## Sus scrofa GNAZ (G protein subunit alpha z) [F1RLT6]

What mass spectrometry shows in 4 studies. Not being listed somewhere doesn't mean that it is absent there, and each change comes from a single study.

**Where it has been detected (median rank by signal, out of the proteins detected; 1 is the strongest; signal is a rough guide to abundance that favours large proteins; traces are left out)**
- caudate nucleus; #490 of 5100 (1 study)
- cerebral cortex; #700 of 4600 (1 study)
- pituitary gland; #1500 of 6400 (1 study)
- pancreas; #2800 of 6500 (2 studies, 2300 to 3400)